## Phosphoenolpyruvate-protein phosphotransferase (ptsI) in Escherichia coli

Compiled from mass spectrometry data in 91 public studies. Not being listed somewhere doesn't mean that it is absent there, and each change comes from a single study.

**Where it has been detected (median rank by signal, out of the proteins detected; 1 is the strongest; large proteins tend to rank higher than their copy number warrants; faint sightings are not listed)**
- cultured cells (Escherichia coli with Eggerthella lenta) [rank 41 of 1300 (1 study)]
- cultured cells (Escherichia coli with Escherichia virus T7) [rank 66 of 2700 (1 study)]
- adhered cells [rank 67 of 1000 (1 study)]
- cultured cells [rank 100 of 1600 (72 studies, middle half 58 to 140)]
- biofilm [rank 120 of 2100 (2 studies, 90 to 150)]
- cultured cells (Escherichia coli with Piromyces finnis) [rank 150 of 1600 (1 study)]
- cultured cells (Escherichia coli with Escherichia phage hildybeyeler) [rank 240 of 2400 (1 study)]
- SNU-C5 cells (Homo sapiens with Escherichia coli) [rank 2700 of 9100 (1 study)]

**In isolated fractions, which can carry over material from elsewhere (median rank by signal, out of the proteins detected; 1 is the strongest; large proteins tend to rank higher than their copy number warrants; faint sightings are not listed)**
- culture medium (Escherichia phage lambda with Escherichia coli) [rank 54 of 1500 (1 study)]
- cultured cells, membrane vesicles, gradient fraction 8 [rank 73 of 2000 (1 study)]
- cultured cells, 20S particles [rank 64 of 1100 (1 study)]
- cultured cells, membrane vesicles [rank 75 of 1500 (1 study)]
- cultured cells, 30S ribosomal particles [rank 63 of 1000 (1 study)]
- cultured cells, soluble fraction [rank 93 of 2100 (1 study)]
- colony biofilm, outer membrane and extracellular matrix [rank 52 of 610 (1 study)]
- cultured cells, OOPS interphase [rank 77 of 1100 (1 study)]
- cultured cells, Tris-soluble fraction [rank 71 of 830 (1 study)]
- cultured cells, membrane vesicles, gradient fraction 10 [rank 85 of 1100 (1 study)]
- cultured cells, membrane vesicles, gradient fraction 7 [rank 110 of 2000 (1 study)]
- cultured cells, membrane vesicles, gradient fraction 11 [rank 120 of 1900 (1 study)]
- cultured cells, protein aggregates [rank 170 of 2400 (1 study)]
- cultured cells, soluble high molecular weight fraction [rank 150 of 1800 (1 study)]
- cultured cells, 40S particles [rank 120 of 1000 (1 study)]
- cultured cells, membrane vesicles, gradient fraction 6 [rank 170 of 2000 (1 study)]
- cultured cells, insoluble fraction [rank 150 of 1500 (4 studies, 20 to 220)]
- cultured cells, inclusion bodies [rank 150 of 1100 (1 study)]
- cultured cells, membranes [rank 210 of 1600 (2 studies, 140 to 290)]
- cultured cells, extracellular vesicles [rank 150 of 750 (1 study)]
- cultured cells, membrane vesicles, gradient fraction 5 [rank 240 of 2000 (1 study)]
- cultured cells, 50S ribosomal particles [rank 180 of 860 (1 study)]
- cultured cells, ribosomes [rank 180 of 660 (1 study)]
- cultured cells, membrane vesicles, gradient fraction 4 [rank 330 of 2000 (1 study)]

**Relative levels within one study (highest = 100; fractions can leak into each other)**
- fractions of cultured cells: membrane vesicles, gradient fraction 8 100, membrane vesicles 91, membrane vesicles, gradient fraction 7 75, membrane vesicles, gradient fraction 10 73, down to membrane vesicles, gradient fraction 3 36
- fractions of cultured cells: Tris-soluble fraction 100, Tris/SDS-soluble fraction 5, Tris/Triton X-100-soluble fraction 2

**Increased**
- pta mutant vs wild type — Escherichia coli cells — 1.9-fold (n=3)
- nanopillar surface NW-850-5 vs smooth titanium control surface — Escherichia coli K12 cells recovered from titanium discs after 24 h — 1.5-fold (n=3)
- lon E240K suppressor vs rnpA49 parent, both at 30 C — Escherichia coli K-12 MG1655 cultures — 1.5-fold (n=2)
- EPEC-0 infection (2 h) vs uninfected — human SNU-C5 colorectal cancer cells — 16-fold (n=2)
- EPEC-1 infection (2 h) vs uninfected — human SNU-C5 colorectal cancer cells — 79-fold (n=2)
- EPEC-2 infection (2 h) vs uninfected — human SNU-C5 colorectal cancer cells — 69-fold (n=2)
- EPEC-1 TirAA infection (2 h) vs uninfected — human SNU-C5 colorectal cancer cells — 100-fold (n=2)

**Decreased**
- L31 deletion vs wild type — Escherichia coli K-12 MG1655 cells — 1.9-fold (n=3)
- dnaKJ and lon deletion vs wild type — Escherichia coli MG1655 cells grown in LB — 1.6-fold (n=2)
- aerobic vs anaerobic growth, wild type — uropathogenic Escherichia coli CFT073 cells grown in MOPS glucose minimal medium — 1.9-fold (n=3)
- aerobic vs anaerobic growth, wild type — Escherichia coli K-12 MG1655 cells grown in MOPS glucose minimal medium — 1.7-fold (n=3)

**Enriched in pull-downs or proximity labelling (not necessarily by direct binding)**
- SecY-SPA pull-down vs control pull-down — anti-FLAG pull-downs of peptidisc-reconstituted membrane proteome from Escherichia coli K-12 cells — 2.4-fold (n=3)
- phosphohistidine analog probe pull-down vs methyl control probe pull-down — photoaffinity probe streptavidin pull-downs from Escherichia coli K-12 lysate — 2.4-fold (n=3)

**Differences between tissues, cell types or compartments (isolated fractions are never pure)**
- Tris/Triton X-100-soluble fraction vs Tris-soluble fraction — Escherichia coli K-12 MG1655 cells grown in LB to early stationary phase — 38-fold lower (n=3)
- Tris/SDS-soluble fraction vs Tris-soluble fraction — Escherichia coli K-12 MG1655 cells grown in LB to early stationary phase — 22-fold lower (n=3)